# Fjoh_2421 (GTP cyclohydrolase) in Flavobacterium johnsoniae [A5FH77]

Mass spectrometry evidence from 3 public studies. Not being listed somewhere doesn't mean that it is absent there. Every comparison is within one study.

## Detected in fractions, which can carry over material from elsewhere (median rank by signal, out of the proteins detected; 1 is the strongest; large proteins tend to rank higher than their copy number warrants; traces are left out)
  cultured cells, outer membrane | no. 360 of 1800 (1 study)
  cultured cells, soluble fraction | no. 460 of 2400 (1 study)
  cultured cells, membranes | no. 480 of 1700 (2 studies, 470 to 500)